**efp (Elongation factor P), Escherichia coli [P0A6N4]**

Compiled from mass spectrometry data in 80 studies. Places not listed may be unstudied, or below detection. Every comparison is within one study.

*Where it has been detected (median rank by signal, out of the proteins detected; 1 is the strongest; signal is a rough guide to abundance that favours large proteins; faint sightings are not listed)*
• cultured cells (Escherichia coli with Escherichia phage hildybeyeler) — no. 170 of 2400 (1 study)
• biofilm — no. 220 of 2100 (2 studies, 84 to 360)
• cultured cells (Escherichia coli with Escherichia virus T7) — no. 280 of 2700 (1 study)
• cultured cells — no. 250 of 1600 (70 studies, middle half 180 to 410)
• adhered cells — no. 220 of 1000 (1 study)
• cultured cells (Escherichia coli with Piromyces finnis) — no. 400 of 1600 (1 study)
• cultured cells (Escherichia coli with Eggerthella lenta) — no. 420 of 1300 (1 study)

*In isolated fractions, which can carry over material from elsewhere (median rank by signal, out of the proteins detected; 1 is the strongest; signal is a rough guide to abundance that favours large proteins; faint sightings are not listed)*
• cultured cells, 20S particles — no. 140 of 1100 (1 study)
• cultured cells, protein aggregates — no. 330 of 2400 (1 study)
• cultured cells, ribosomes — no. 180 of 660 (1 study)
• cultured cells, insoluble fraction — no. 330 of 2000 (2 studies, 290 to 370)
• cultured cells, 30S ribosomal particles — no. 240 of 1000 (1 study)
• cultured cells, OOPS interphase — no. 290 of 1100 (1 study)
• cultured cells, soluble fraction — no. 560 of 2100 (1 study)

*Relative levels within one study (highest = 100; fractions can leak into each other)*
• fractions of cultured cells: membrane vesicles, gradient fraction 11 100, membrane vesicles, gradient fraction 8 78, membrane vesicles 72, membrane vesicles, gradient fraction 7 65, down to membrane vesicles, gradient fraction 3 36

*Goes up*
• Escherichia coli K-12 MG1655 cultures | 5x rnpA49 amplification vs rnpA49 parent, both at 30 C | 1.4-fold (n=2)
• Escherichia coli BW25113 cells grown in M9 minimal medium | glucose plus casamino acids vs glucose only, wild type | 1.8-fold (n=3)

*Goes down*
• Escherichia coli W3110 Δrha cells carrying a rhamnose-inducible expression vector, grown in LB | periplasmic hGH production (DsbA signal peptide) vs empty vector | 6.2-fold (n=3)
• Escherichia coli W3110 Δrha cells carrying a rhamnose-inducible expression vector, grown in LB | periplasmic hGH production (OmpA signal peptide) vs empty vector | 3.2-fold (n=3)
• Escherichia coli W3110 Δrha cells carrying a rhamnose-inducible expression vector, grown in LB | periplasmic hGH production (PhoA signal peptide) vs empty vector | 1.9-fold (n=3)
• Escherichia coli K-12 DH5α cells grown in M9LB medium | early stationary phase vs exponential phase | 1.3-fold (n=3)
• OOPS interphase (protein-RNA adducts) from UV-cross-linked Escherichia coli K-12 DH5α cells grown in M9LB medium | exponential phase vs lag phase | 1.4-fold (n=3)
• Escherichia coli K-12 MG1655 cells grown in Gutnick minimal medium and nitrogen-starved for 24 h | hfq deletion vs wild type | 2.2-fold (n=3)
• Escherichia coli K-12 MG1655 cultures | lon E240K suppressor vs rnpA49 parent, both at 40 C | 1.3-fold (n=2)
• Escherichia coli K-12 MG1655 cultures | 5x rnpA49 amplification vs rnpA49 parent, both at 40 C | 1.4-fold (n=2)
• soluble fraction of E. coli delta metC cells grown in minimal medium to stationary phase | Resc4 expression vs natural metC expression | 2.3-fold (n=3)

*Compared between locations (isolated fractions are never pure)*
• Escherichia coli K-12 MG1655 cells grown in LB to early stationary phase | Tris/Triton X-100-soluble fraction vs Tris-soluble fraction | 1.7-fold higher (n=3)
• Escherichia coli cultured cells | outer membrane vesicles vs parent whole bacteria | 36-fold lower (n=3)